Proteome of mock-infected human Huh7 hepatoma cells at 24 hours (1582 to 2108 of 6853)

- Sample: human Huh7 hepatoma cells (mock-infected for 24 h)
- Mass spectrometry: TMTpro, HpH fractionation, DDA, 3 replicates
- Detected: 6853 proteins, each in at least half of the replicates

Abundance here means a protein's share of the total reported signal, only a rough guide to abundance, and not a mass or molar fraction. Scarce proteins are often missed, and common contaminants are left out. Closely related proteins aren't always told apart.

Rank	Symbol	Matched species	Amount (ppm)
1582	BMS1	Homo sapiens	150
1583	NCBP1	Homo sapiens	150
1584	SCCPDH	Homo sapiens	150
1585	VPS29	Homo sapiens	150
1586	PATL1	Homo sapiens	150
1587	ARMT1	Homo sapiens	150
1588	EEFSEC	Homo sapiens	150
1589	PELP1	Homo sapiens	150
1590	CLPB	Homo sapiens	150
1591	ENO3	Homo sapiens	150
1592	DHCR7	Homo sapiens	150
1593	ILK	Homo sapiens	150
1594	WDR82	Homo sapiens	140
1595	LARP4	Homo sapiens	140
1596	COA3	Homo sapiens	140
1597	H2AC20	Homo sapiens	140
1598	THOP1	Homo sapiens	140
1599	CENPV	Homo sapiens	140
1600	PSMD5	Homo sapiens	140
1601	NOL11	Homo sapiens	140
1602	RBM34	Homo sapiens	140
1603	NUCKS1	Homo sapiens	140
1604	CTR9	Homo sapiens	140
1605	TIAL1	Homo sapiens	140
1606	ATP5F1E	Homo sapiens	140
1607	GNA11	Homo sapiens	140
1608	USP9X	Homo sapiens	140
1609	WARS1	Homo sapiens	140
1610	CYP20A1	Homo sapiens	140
1611	BRIX1	Homo sapiens	140
1612	ACBD3	Homo sapiens	140
1613	NPTN	Homo sapiens	140
1614	TBCE	Homo sapiens	140
1615	PDXK	Homo sapiens	140
1616	SRRM1	Homo sapiens	140
1617	RAB21	Homo sapiens	140
1618	ANXA11	Homo sapiens	140
1619	SSR4	Homo sapiens	140
1620	FARSA	Homo sapiens	140
1621	RBBP6	Homo sapiens	140
1622	DUSP9	Homo sapiens	140
1623	ATRX	Homo sapiens	140
1624	TOMM34	Homo sapiens	140
1625	ITGA2	Homo sapiens	140
1626	KIF14	Homo sapiens	140
1627	HARS2	Homo sapiens	140
1628	SPTBN2	Homo sapiens	140
1629	PLBD2	Homo sapiens	140
1630	MON2	Homo sapiens	140
1631	EIF4E	Homo sapiens	140
1632	TBL3	Homo sapiens	140
1633	TRMT6	Homo sapiens	140
1634	ANXA3	Homo sapiens	140
1635	SELENBP1	Homo sapiens	140
1636	MIPEP	Homo sapiens	140
1637	ASH2L	Homo sapiens	140
1638	TGOLN2	Homo sapiens	140
1639	CCDC124	Homo sapiens	140
1640	PHF5A	Homo sapiens	140
1641	GTF2F2	Homo sapiens	140
1642	ARFGAP1	Homo sapiens	140
1643	EIF4H	Homo sapiens	140
1644	ZMYND8	Homo sapiens	140
1645	CHORDC1	Homo sapiens	140
1646	CRAT	Homo sapiens	140
1647	GPAA1	Homo sapiens	140
1648	VPS26A	Homo sapiens	140
1649	F11R	Homo sapiens	140
1650	GAPVD1	Homo sapiens	140
1651	RRP1	Homo sapiens	140
1652	CPSF2	Homo sapiens	140
1653	CDK2	Homo sapiens	140
1654	TMED2	Homo sapiens	140
1655	FARP1	Homo sapiens	140
1656	PRKAR1A	Homo sapiens	140
1657	RBM6	Homo sapiens	140
1658	CRKL	Homo sapiens	140
1659	AUP1	Homo sapiens	140
1660	PCYT1A	Homo sapiens	140
1661	DDX39B	Homo sapiens	140
1662	AGXT	Homo sapiens	140
1663	SRSF5	Homo sapiens	140
1664	RTF1	Homo sapiens	140
1665	COMT	Homo sapiens	140
1666	GNL2	Homo sapiens	140
1667	PAFAH1B3	Homo sapiens	140
1668	ARPC4	Homo sapiens	140
1669	NBAS	Homo sapiens	140
1670	KIF11	Homo sapiens	140
1671	GAA	Homo sapiens	140
1672	PKN2	Homo sapiens	140
1673	PON3	Homo sapiens	140
1674	NDUFA6	Homo sapiens	140
1675	AGFG1	Homo sapiens	140
1676	NT5DC2	Homo sapiens	140
1677	DMAP1	Homo sapiens	140
1678	ADD3	Homo sapiens	140
1679	SARS1	Homo sapiens	140
1680	RFC3	Homo sapiens	140
1681	EPS8	Homo sapiens	140
1682	PIGS	Homo sapiens	140
1683	GOPC	Homo sapiens	140
1684	ARF4	Homo sapiens	140
1685	CYB5A	Homo sapiens	140
1686	DNAJC10	Homo sapiens	140
1687	MVK	Homo sapiens	140
1688	RAE1	Homo sapiens	140
1689	ATXN2	Homo sapiens	140
1690	ATP2B2	Homo sapiens	140
1691	WDHD1	Homo sapiens	140
1692	RPRD2	Homo sapiens	140
1693	NUP160	Homo sapiens	140
1694	SCD	Homo sapiens	140
1695	BCAT2	Homo sapiens	140
1696	PPP1R7	Homo sapiens	140
1697	PCM1	Homo sapiens	140
1698	UNC45A	Homo sapiens	140
1699	SLC12A7	Homo sapiens	140
1700	INTS1	Homo sapiens	140
1701	MORF4L1	Homo sapiens	140
1702	PYM1	Homo sapiens	140
1703	NXF1	Homo sapiens	140
1704	HMGCL	Homo sapiens	140
1705	RBM8A	Homo sapiens	140
1706	RAVER1	Homo sapiens	140
1707	DDI2	Homo sapiens	140
1708	RAB18	Homo sapiens	130
1709	POP1	Homo sapiens	130
1710	GIGYF2	Homo sapiens	130
1711	SUGP1	Homo sapiens	130
1712	RIDA	Homo sapiens	130
1713	SLC16A1	Homo sapiens	130
1714	XAB2	Homo sapiens	130
1715	H1-4	Homo sapiens	130
1716	CBR1	Homo sapiens	130
1717	STX18	Homo sapiens	130
1718	HIP1R	Homo sapiens	130
1719	ZW10	Homo sapiens	130
1720	ANKFY1	Homo sapiens	130
1721	DNAJC9	Homo sapiens	130
1722	TOR1AIP2	Homo sapiens	130
1723	SLC25A10	Homo sapiens	130
1724	PPFIA1	Homo sapiens	130
1725	MGME1	Homo sapiens	130
1726	CLIC4	Homo sapiens	130
1727	ARPC5	Homo sapiens	130
1728	PWP2	Homo sapiens	130
1729	MAD1L1	Homo sapiens	130
1730	U2AF1	Homo sapiens	130
1731	UHRF1	Homo sapiens	130
1732	GLO1	Homo sapiens	130
1733	MAP2K1	Homo sapiens	130
1734	BPNT1	Homo sapiens	130
1735	TCEA1	Homo sapiens	130
1736	KIF23	Homo sapiens	130
1737	MAN2B1	Homo sapiens	130
1738	SMPDL3B	Homo sapiens	130
1739	CDC27	Homo sapiens	130
1740	MTCH2	Homo sapiens	130
1741	RETSAT	Homo sapiens	130
1742	CHMP4A	Homo sapiens	130
1743	ATP6V0A1	Homo sapiens	130
1744	NELFE	Homo sapiens	130
1745	TM9SF1	Homo sapiens	130
1746	NUP85	Homo sapiens	130
1747	URB1	Homo sapiens	130
1748	CDC42	Homo sapiens	130
1749	SCO1	Homo sapiens	130
1750	SEL1L	Homo sapiens	130
1751	TM9SF2	Homo sapiens	130
1752	SETD2	Homo sapiens	130
1753	NKRF	Homo sapiens	130
1754	RSF1	Homo sapiens	130
1755	EXOC4	Homo sapiens	130
1756	MRPS34	Homo sapiens	130
1757	AMT	Homo sapiens	130
1758	MIX23	Homo sapiens	130
1759	EBP	Homo sapiens	130
1760	PGP	Homo sapiens	130
1761	PEPD	Homo sapiens	130
1762	NAP1L4	Homo sapiens	130
1763	CD63	Homo sapiens	130
1764	ZC3H15	Homo sapiens	130
1765	CNOT3	Homo sapiens	130
1766	RBM22	Homo sapiens	130
1767	DDX10	Homo sapiens	130
1768	GORASP2	Homo sapiens	130
1769	GMDS	Homo sapiens	130
1770	SRI	Homo sapiens	130
1771	NOL10	Homo sapiens	130
1772	BOP1	Homo sapiens	130
1773	EPHB4	Homo sapiens	130
1774	ZDHHC5	Homo sapiens	130
1775	TTLL12	Homo sapiens	130
1776	MTIF2	Homo sapiens	130
1777	RNF213	Homo sapiens	130
1778	GPKOW	Homo sapiens	130
1779	LIN28B	Homo sapiens	130
1780	EIF4A2	Homo sapiens	130
1781	SPEN	Homo sapiens	130
1782	SNX27	Homo sapiens	130
1783	SMPD4	Homo sapiens	130
1784	CTPS2	Homo sapiens	130
1785	GPS1	Homo sapiens	130
1786	CLIP2	Homo sapiens	130
1787	AKR1C2	Homo sapiens	130
1788	PSMB4	Homo sapiens	130
1789	PABPN1	Homo sapiens	130
1790	COIL	Homo sapiens	130
1791	CTSA	Homo sapiens	130
1792	CHMP4B	Homo sapiens	130
1793	EIF2B2	Homo sapiens	130
1794	DNAJC11	Homo sapiens	130
1795	ZHX2	Homo sapiens	130
1796	MGLL	Homo sapiens	130
1797	SRFBP1	Homo sapiens	130
1798	PUS1	Homo sapiens	130
1799	MRPL47	Homo sapiens	130
1800	SEC61B	Homo sapiens	130
1801	TNS3	Homo sapiens	130
1802	ATP6V1H	Homo sapiens	130
1803	AS3MT	Homo sapiens	130
1804	GCDH	Homo sapiens	130
1805	RACGAP1	Homo sapiens	130
1806	DHX37	Homo sapiens	130
1807	MRRF	Homo sapiens	130
1808	SLC25A15	Homo sapiens	130
1809	YTHDF3	Homo sapiens	130
1810	ENTPD5	Homo sapiens	130
1811	RANBP3	Homo sapiens	130
1812	DDX49	Homo sapiens	130
1813	NDUFAF4	Homo sapiens	130
1814	PBK	Homo sapiens	130
1815	NMT1	Homo sapiens	130
1816	CAST	Homo sapiens	130
1817	TMEM97	Homo sapiens	130
1818	RAI14	Homo sapiens	130
1819	HGD	Homo sapiens	130
1820	CIP2A	Homo sapiens	130
1821	HMOX2	Homo sapiens	130
1822	ORC2	Homo sapiens	130
1823	RBM19	Homo sapiens	130
1824	TBL2	Homo sapiens	120
1825	MRPL46	Homo sapiens	120
1826	CPT1A	Homo sapiens	120
1827	PUM1	Homo sapiens	120
1828	H1-2	Homo sapiens	120
1829	RFC5	Homo sapiens	120
1830	RRP9	Homo sapiens	120
1831	TRIR	Homo sapiens	120
1832	ARFIP1	Homo sapiens	120
1833	CA4	Homo sapiens	120
1834	NCEH1	Homo sapiens	120
1835	MTX1	Homo sapiens	120
1836	NT5DC1	Homo sapiens	120
1837	TPM3	Homo sapiens	120
1838	DDAH2	Homo sapiens	120
1839	AP3S1	Homo sapiens	120
1840	NIP7	Homo sapiens	120
1841	SCAMP3	Homo sapiens	120
1842	RMDN3	Homo sapiens	120
1843	TMED9	Homo sapiens	120
1844	BRD3	Homo sapiens	120
1845	EXOSC8	Homo sapiens	120
1846	NECTIN2	Homo sapiens	120
1847	PSME3	Homo sapiens	120
1848	SUPV3L1	Homo sapiens	120
1849	MFAP1	Homo sapiens	120
1850	NUP88	Homo sapiens	120
1851	SEH1L	Homo sapiens	120
1852	PTGR1	Homo sapiens	120
1853	PARN	Homo sapiens	120
1854	ARHGAP35	Homo sapiens	120
1855	NUDT5	Homo sapiens	120
1856	BLVRB	Homo sapiens	120
1857	SNU13	Homo sapiens	120
1858	BCCIP	Homo sapiens	120
1859	COG3	Homo sapiens	120
1860	HCCS	Homo sapiens	120
1861	KIAA1217	Homo sapiens	120
1862	GYS1	Homo sapiens	120
1863	RRM2	Homo sapiens	120
1864	DHRS7	Homo sapiens	120
1865	ISOC1	Homo sapiens	120
1866	GEMIN4	Homo sapiens	120
1867	SDF2L1	Homo sapiens	120
1868	DLG1	Homo sapiens	120
1869	COL14A1	Homo sapiens	120
1870	DUT	Homo sapiens	120
1871	POFUT1	Homo sapiens	120
1872	GRIPAP1	Homo sapiens	120
1873	AP2A2	Homo sapiens	120
1874	ZMYM3	Homo sapiens	120
1875	HEBP1	Homo sapiens	120
1876	DHRS4	Homo sapiens	120
1877	MAGT1	Homo sapiens	120
1878	NCAPH	Homo sapiens	120
1879	KLB	Homo sapiens	120
1880	NFKB1	Homo sapiens	120
1881	NANS	Homo sapiens	120
1882	MAT2B	Homo sapiens	120
1883	DUSP3	Homo sapiens	120
1884	PSME4	Homo sapiens	120
1885	C21orf33	Homo sapiens	120
1886	LIG1	Homo sapiens	120
1887	FNDC3A	Homo sapiens	120
1888	PDK3	Homo sapiens	120
1889	CADM4	Homo sapiens	120
1890	ECI2	Homo sapiens	120
1891	PPP6C	Homo sapiens	120
1892	METAP1	Homo sapiens	120
1893	RAP1B	Homo sapiens	120
1894	PSMD4	Homo sapiens	120
1895	LACTB	Homo sapiens	120
1896	PLXND1	Homo sapiens	120
1897	CHD1L	Homo sapiens	120
1898	SPAG5	Homo sapiens	120
1899	NUP35	Homo sapiens	120
1900	EHD1	Homo sapiens	120
1901	EPS8L3	Homo sapiens	120
1902	AARS2	Homo sapiens	120
1903	ATP6V0D1	Homo sapiens	120
1904	PSPH	Homo sapiens	120
1905	RHPN2	Homo sapiens	120
1906	GNAS	Homo sapiens	120
1907	EPHX2	Homo sapiens	120
1908	DCXR	Homo sapiens	120
1909	ERC1	Homo sapiens	120
1910	AAAS	Homo sapiens	120
1911	ATP2C1	Homo sapiens	120
1912	MRPL16	Homo sapiens	120
1913	SMU1	Homo sapiens	120
1914	TRIM24	Homo sapiens	120
1915	SF3B6	Homo sapiens	120
1916	NDUFA7	Homo sapiens	120
1917	CPSF7	Homo sapiens	120
1918	THOC7	Homo sapiens	120
1919	SUOX	Homo sapiens	120
1920	COPS3	Homo sapiens	120
1921	CTSZ	Homo sapiens	120
1922	STXBP2	Homo sapiens	120
1923	SPR	Homo sapiens	120
1924	TMF1	Homo sapiens	120
1925	SEC11A	Homo sapiens	120
1926	COG1	Homo sapiens	120
1927	MRPL3	Homo sapiens	120
1928	PGLS	Homo sapiens	120
1929	PMM2	Homo sapiens	120
1930	ARMC6	Homo sapiens	120
1931	VPS45	Homo sapiens	120
1932	CHMP1A	Homo sapiens	120
1933	EXOC2	Homo sapiens	120
1934	CAMK2D	Homo sapiens	120
1935	GNS	Homo sapiens	120
1936	AADAC	Homo sapiens	120
1937	DSG2	Homo sapiens	120
1938	GTPBP1	Homo sapiens	120
1939	PRKACA	Homo sapiens	120
1940	EXOC7	Homo sapiens	120
1941	COPS6	Homo sapiens	120
1942	RPS27	Homo sapiens	120
1943	ASS1	Homo sapiens	120
1944	MYO9B	Homo sapiens	120
1945	COPZ1	Homo sapiens	120
1946	NDUFAF2	Homo sapiens	110
1947	THOC3	Homo sapiens	110
1948	ECE1	Homo sapiens	110
1949	DNAJC5	Homo sapiens	110
1950	PIGK	Homo sapiens	110
1951	NAPA	Homo sapiens	110
1952	METAP2	Homo sapiens	110
1953	DIABLO	Homo sapiens	110
1954	FSAF1	Homo sapiens	110
1955	FASTKD5	Homo sapiens	110
1956	RMDN1	Homo sapiens	110
1957	HINT1	Homo sapiens	110
1958	RALB	Homo sapiens	110
1959	MRPL39	Homo sapiens	110
1960	POLR3A	Homo sapiens	110
1961	MYG1	Homo sapiens	110
1962	COPS8	Homo sapiens	110
1963	GNPAT	Homo sapiens	110
1964	AP3M1	Homo sapiens	110
1965	FKBP11	Homo sapiens	110
1966	VAV2	Homo sapiens	110
1967	PAK4	Homo sapiens	110
1968	FKBP9	Homo sapiens	110
1969	TBC1D5	Homo sapiens	110
1970	IGSF1	Homo sapiens	110
1971	PPWD1	Homo sapiens	110
1972	PECAM1	Homo sapiens	110
1973	GNA13	Homo sapiens	110
1974	CHD2	Homo sapiens	110
1975	PLD3	Homo sapiens	110
1976	ALDH16A1	Homo sapiens	110
1977	TUBB4B	Homo sapiens	110
1978	NELFA	Homo sapiens	110
1979	UTP3	Homo sapiens	110
1980	SYNJ2BP	Homo sapiens	110
1981	HACD2	Homo sapiens	110
1982	NDUFA4	Homo sapiens	110
1983	CCDC134	Homo sapiens	110
1984	SH3BP1	Homo sapiens	110
1985	EARS2	Homo sapiens	110
1986	AGFG2	Homo sapiens	110
1987	PDPR	Homo sapiens	110
1988	OXSR1	Homo sapiens	110
1989	ILVBL	Homo sapiens	110
1990	CAPZA2	Homo sapiens	110
1991	UBFD1	Homo sapiens	110
1992	GTF3C4	Homo sapiens	110
1993	MRPS2	Homo sapiens	110
1994	GLUD2	Homo sapiens	110
1995	SUMO2	Homo sapiens	110
1996	DDX20	Homo sapiens	110
1997	ALG2	Homo sapiens	110
1998	ARHGAP1	Homo sapiens	110
1999	UTP11	Homo sapiens	110
2000	PPP1CA	Homo sapiens	110
2001	CENPF	Homo sapiens	110
2002	TOLLIP	Homo sapiens	110
2003	TRIM33	Homo sapiens	110
2004	DHX16	Homo sapiens	110
2005	BYSL	Homo sapiens	110
2006	CHUK	Homo sapiens	110
2007	CAPN7	Homo sapiens	110
2008	OXA1L	Homo sapiens	110
2009	DERA	Homo sapiens	110
2010	NLE1	Homo sapiens	110
2011	UBXN1	Homo sapiens	110
2012	WDR75	Homo sapiens	110
2013	CA2	Homo sapiens	110
2014	SURF6	Homo sapiens	110
2015	ABHD12	Homo sapiens	110
2016	HMGN3	Homo sapiens	110
2017	ANO6	Homo sapiens	110
2018	CMSS1	Homo sapiens	110
2019	PPT1	Homo sapiens	110
2020	PPFIBP1	Homo sapiens	110
2021	NVL	Homo sapiens	110
2022	TPP1	Homo sapiens	110
2023	ARL8B	Homo sapiens	110
2024	GSTM3	Homo sapiens	110
2025	POLRMT	Homo sapiens	110
2026	HSPA14	Homo sapiens	110
2027	CHD8	Homo sapiens	110
2028	ATP6V1E1	Homo sapiens	110
2029	TRUB1	Homo sapiens	110
2030	PTGFRN	Homo sapiens	110
2031	ARHGEF1	Homo sapiens	110
2032	SMARCD2	Homo sapiens	110
2033	NSD2	Homo sapiens	110
2034	ABCF3	Homo sapiens	110
2035	MRPL9	Homo sapiens	110
2036	SEC61A1	Homo sapiens	110
2037	AATF	Homo sapiens	110
2038	PEG10	Homo sapiens	110
2039	GINS3	Homo sapiens	110
2040	OCIAD1	Homo sapiens	110
2041	SRSF11	Homo sapiens	110
2042	ITSN1	Homo sapiens	110
2043	AAMP	Homo sapiens	110
2044	MGAT1	Homo sapiens	110
2045	SMARCE1	Homo sapiens	110
2046	PQBP1	Homo sapiens	110
2047	ADK	Homo sapiens	110
2048	SMARCD1	Homo sapiens	110
2049	CCDC51	Homo sapiens	110
2050	KIAA0319L	Homo sapiens	110
2051	PMVK	Homo sapiens	110
2052	MRPS26	Homo sapiens	110
2053	TMEM33	Homo sapiens	110
2054	IRF2BP2	Homo sapiens	110
2055	EIF2B4	Homo sapiens	110
2056	EP400	Homo sapiens	110
2057	MRPS35	Homo sapiens	110
2058	DNAJC19	Homo sapiens	110
2059	LAMA5	Homo sapiens	110
2060	DHX8	Homo sapiens	110
2061	PDLIM7	Homo sapiens	110
2062	NFU1	Homo sapiens	110
2063	SLC7A2	Homo sapiens	110
2064	GATAD2B	Homo sapiens	110
2065	UTP6	Homo sapiens	110
2066	SNX3	Homo sapiens	110
2067	GTF3C3	Homo sapiens	110
2068	PAM16	Homo sapiens	110
2069	RAB43	Homo sapiens	110
2070	ABCB10	Homo sapiens	110
2071	SLC35B2	Homo sapiens	110
2072	IRGQ	Homo sapiens	110
2073	WDR55	Homo sapiens	110
2074	ACP2	Homo sapiens	110
2075	RAD18	Homo sapiens	110
2076	ATAD3B	Homo sapiens	110
2077	KIF2A	Homo sapiens	110
2078	TBC1D15	Homo sapiens	110
2079	NEDD8	Homo sapiens	110
2080	SCYL1	Homo sapiens	110
2081	PTP4A1	Homo sapiens	110
2082	SGTA	Homo sapiens	110
2083	RBBP5	Homo sapiens	110
2084	SEC24A	Homo sapiens	110
2085	KIF22	Homo sapiens	110
2086	RABGAP1	Homo sapiens	110
2087	NHERF2	Homo sapiens	110
2088	SF3A2	Homo sapiens	110
2089	VPS36	Homo sapiens	110
2090	NAXE	Homo sapiens	100
2091	BRD4	Homo sapiens	100
2092	EPS15L1	Homo sapiens	100
2093	ACSS2	Homo sapiens	100
2094	SNX6	Homo sapiens	100
2095	ERH	Homo sapiens	100
2096	CHD7	Homo sapiens	100
2097	WDR18	Homo sapiens	100
2098	EIF2B5	Homo sapiens	100
2099	NDUFB6	Homo sapiens	100
2100	MRPS31	Homo sapiens	100
2101	TOM1	Homo sapiens	100
2102	HLTF	Homo sapiens	100
2103	FOXK2	Homo sapiens	100
2104	T2B9U0	Middle East respiratory syndrome-related coronavirus	100
2105	NID1	Homo sapiens	100
2106	TUBG1	Homo sapiens	100
2107	SFSWAP	Homo sapiens	100
2108	GCLM	Homo sapiens	100